== RPL23B Large ribosomal subunit protein uL14B in Saccharomyces cerevisiae [P0CX42] ==

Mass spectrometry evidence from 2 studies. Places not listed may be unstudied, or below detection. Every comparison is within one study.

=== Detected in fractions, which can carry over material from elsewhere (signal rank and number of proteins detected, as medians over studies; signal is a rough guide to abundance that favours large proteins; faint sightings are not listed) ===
cultured cells, chromatin — #150 of 4000 (1 study)

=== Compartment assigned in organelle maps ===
ribosome — yeast cells

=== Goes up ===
Zeocin vs untreated, in wild-type cells [chromatin fraction of alpha-factor G1-arrested Saccharomyces cerevisiae cells]: 1.3x (n=3)